# Oryza sativa OsRan1, GTP-binding nuclear protein [B5BQV2]

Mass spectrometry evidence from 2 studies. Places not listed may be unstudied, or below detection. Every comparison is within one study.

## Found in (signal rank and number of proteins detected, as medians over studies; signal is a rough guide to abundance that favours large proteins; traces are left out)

leaf — rank 3100 of 10000 (1 study)

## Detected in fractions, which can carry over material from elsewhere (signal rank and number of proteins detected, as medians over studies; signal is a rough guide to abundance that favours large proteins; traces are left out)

leaf sheath, plasma membrane — rank 270 of 1900 (1 study)
etiolated seedling, plasma membrane — rank 290 of 1500 (1 study)
leaf, plasma membrane — rank 500 of 2000 (1 study)